**Salmo salar RL13A (60S ribosomal protein L13a)**

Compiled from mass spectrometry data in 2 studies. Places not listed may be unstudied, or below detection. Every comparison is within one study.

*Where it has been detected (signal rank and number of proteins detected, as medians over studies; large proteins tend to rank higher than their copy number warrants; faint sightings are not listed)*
- pituitary gland  no. 230 of 9400 (1 study)
- telencephalon  no. 920 of 9700 (1 study)
- skin mucus  no. 400 of 860 (1 study)
- optic tectum  no. 1900 of 9400 (1 study)
- cerebellum  no. 2800 of 9300 (1 study)
- medulla oblongata  no. 3800 of 9100 (1 study)